## Brassica oleracea A0A0D2ZTX3, 14-3-3 domain-containing protein

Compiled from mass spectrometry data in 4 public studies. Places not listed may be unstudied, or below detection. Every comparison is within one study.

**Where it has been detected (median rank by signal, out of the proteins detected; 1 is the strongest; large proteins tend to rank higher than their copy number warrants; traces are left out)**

  seedling: #39 of 120 (1 study)
  fermented cabbage (microbial community with Brassica oleracea): #140 of 1000 (1 study)
  leaf: #2300 of 5200 (1 study)

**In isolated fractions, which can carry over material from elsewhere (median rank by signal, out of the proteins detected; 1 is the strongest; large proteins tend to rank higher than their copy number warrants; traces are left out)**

  apoplast, extracellular vesicles: #88 of 890 (1 study)